# ptges2 – Prostaglandin E synthase 2 in Danio rerio

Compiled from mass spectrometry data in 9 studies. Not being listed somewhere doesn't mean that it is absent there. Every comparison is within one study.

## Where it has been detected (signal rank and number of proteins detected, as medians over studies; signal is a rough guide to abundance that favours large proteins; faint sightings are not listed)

- retina  #150 of 1300 (1 study)
- brain  #140 of 800 (1 study)
- sperm  #820 of 4700 (1 study)
- heart atrium  #570 of 830 (1 study)
- embryo  #2000 of 7700 (1 study)
- liver  #2400 of 5200 (1 study)
- PAC2 cells  #2800 of 6400 (1 study)
- larval trunk  #2800 of 5700 (1 study)

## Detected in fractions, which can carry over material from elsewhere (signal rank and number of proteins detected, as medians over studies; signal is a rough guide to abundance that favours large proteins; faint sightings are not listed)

- skeletal muscle, mitochondria  #230 of 1100 (1 study)